**Glycine max GLYMA_20G196600, Oleosin**

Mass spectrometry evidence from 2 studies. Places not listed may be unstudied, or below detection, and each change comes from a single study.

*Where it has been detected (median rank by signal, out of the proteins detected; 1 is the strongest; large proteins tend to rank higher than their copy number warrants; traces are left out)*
• tofu; rank 48 of 1300 (1 study)
• soy milk; rank 30 of 160 (1 study)
• tempeh (microbial community with Glycine max); rank 110 of 1100 (1 study)
• miso (microbial community with Glycine max); rank 330 of 1200 (1 study)